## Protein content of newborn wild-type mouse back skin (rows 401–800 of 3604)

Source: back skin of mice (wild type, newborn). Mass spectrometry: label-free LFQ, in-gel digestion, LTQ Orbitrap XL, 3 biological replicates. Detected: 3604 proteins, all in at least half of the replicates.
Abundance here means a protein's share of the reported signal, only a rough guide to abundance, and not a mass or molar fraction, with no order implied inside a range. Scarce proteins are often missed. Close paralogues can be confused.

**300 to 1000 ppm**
A2m
Aco1
Acta2/Actg2
Actn1
Ap1b1
Arhgdib
Aspn
Atp5f1c
Atp5pb
Btf3
Ca2
Calu
Casp14
Cdc42
Copb2
Cox5a
Csta
Ctsd
Ddost
Ddx39b
Dpp3
Dsc1
Dsc3
Eef1b
Eif3b
Endou
Esyt1
Ezr
Fscn1
Gars1
Gstm1
H1-3
Hnrnpc
Hnrnph1
Hyou1
Ighg/Ighg2a
Ipo5
Kif5b
Krt71
Krtdap
Lamb1
Lamc1
Ldb3
Mthfd1
Myh1
Myh11
Myl12a
Myom1
Ndufa9
Niban2
Npepps
Numa1
Oat
Park7
Pcna
Pdcd6ip
Pde2a
Pdha1
Pdhb
Pgd
Pgls
Pgm1
Phgdh
Ppic
Prpf8
Psat1
Psma1
Psma6
Psmb1
Psmd1
Ptpn2
Pygb
Qars1
Rac1
Rap1a
Rbmxl1
Rnh1
Rpl14
Rpl17
Rpl22
Rpl24
Rpl35
Rplp1
Rpn2
Rprd1b
Rps24
Rps26
Septin11
Septin2
Septin7
Serpina1c
Sf3b1
Snrnp200
Snrpd1
Srsf1
Taldo1
Tchh
Ube2l3
Vat1
Vdac2
Xpo1
Ybx3

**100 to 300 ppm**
Aars1
Acaa1a
Acad9
Actn3
Actr1a
Actr2
Actr3
Add1
Ak1
Ak2
Akr1a1
Akr1b1
Alad
Alyref/Alyref2
Ankzf1
Anp32a
Anp32b
Anpep
Anxa4
Aoc3
Apobec2
Apoe
Arcn1
Arf4
Arpc2
Arpc3
Arpc4
Asph
Atic
Atp2a2
Atp5me
Atp5mf
Atp6v1a
Bcap31
Bin1
Cad
Capn1
Caprin1
Capza2
Casq1
Cbr1
Cbx3
Cd109
Cd36
Ces2g
Cfl2
Chd4
Ckb
Ckmt1
Clic4
Clta
Cmpk1
Col3a1
Col4a2
Col6a6
Cox6c
Crabp1
Cryab
Ctnnb1
Ctsb
Cyb5b
Cyc1
Cyfip1
Dars1
Dctn1
Ddb1
Ddx1
Ddx17
Ddx21
Decr1
Dhx15
Dlat
Dld
Dlst
Dnm1l
Dnm2
Dpysl3
Dstn
Echs1
Eci1
Eftud2
Ehd1
Eif2s1
Eif2s3x
Eif3c
Eif3e
Eif3f
Eif3l
Eif4a3
Eif4g1
Eif4h
Elavl1
Erh
Erp29
Ewsr1
Fat4
Fbl
Fdps
Fhl1
Fth1
Fubp1
G3bp1
G6pdx
Gart
Gcn1
Glod4
Glrx3
Gm6793
Gmps
Gnai2
Gnb1
Got1
Gpx1
Gpx7
Gstm2
Gtf2i
H1-0
Hars1
Hint1
Hk1
Hmgb2
Hnrnpa0
Hnrnpul2
Hp1bp3
Hsd17b12
Idh3b
Isoc1
Ivl
Kars1
Klhl41
Kng1
Krt16
Krt25
Lama4
Lap3
Lars1
Ldhb
Lmnb2
Lonp1
Lrpprc
Lrrc59
Lta4h
Macroh2a1
Mapre1
Mcm3
Mcm4
Mcm6
Mcm7
Mif
Mpst
Mroh8
Mvp
Myh2
Myo1c
Nap1l1
Nap1l4
Napa
Ndufa10
Ndufa12
Ndufa13
Ndufa4
Ndufa8
Ndufs3
Ndufv1
Nid1
Nnt
Nsfl1c
Nup93
Ola1
Otub1
Oxct1
P03987 Ig gamma-3 chain C region
P3h1
P4ha1
P4ha2
Pcbp2
Pfkm
Pkp3
Plin1
Plin3
Pls3
Pnp
Pof1b
Ppa1
Ppid
Ppp1ca
Prdx3
Prep
Prkcsh
Psma3
Psma4
Psma5
Psmb2
Psmb3
Psmb4
Psmb5
Psmb6
Psmc1
Psmc2
Psmc3
Psmc4
Psmc5
Psmc6
Psmd11
Psmd12
Psmd13
Psmd3
Psme1
Psme2
Ptk7
Pygl
Rab10
Rab14
Rab1b
Rab2a
Rab5c
Rab6a
Ranbp1
Rars1
Rbbp4
Rcn1
Rcn3
Rdx
Rhoa
Rpl18a
Rpl21
Rpl22l1
Rpl27a
Rpl28
Rpl30
Rpl32
Rpl34
Rpl35a
Rpl36
Rpl38
Rps15
Rps20
Rps21
Rps23
Rps27
Rps29
Rsu1
Rtn4
RTRAF
S100a10
S100a14
Sar1a
Sdhb
Sec23a
Sec61b
Serpinb3a
Serpinb6
Serpinf1
Sf3a1
Sf3b3
Shmt2
Slc25a11
Slc25a12
Slc3a2
Smc1a
Smc3
Snx2
Sod2
Srsf2
Srsf3
Srsf7
St13
Stfa1
Sucla2
Supt16h
Syne2
Tars1
Tgm2
Thop1
Thy1
Tmed10
Tmpo
Tnnc2
Tnni2
Top1
Top2b
Tpp2
Tpr
Trap1
Tubb2a
Tubb6
Txndc5
U2af2
Ube2v2
Ucp1
Uggt1
Ugp2
Upf1
Uqcrfs1
Uso1
Vdac3
Vps35
Wdr1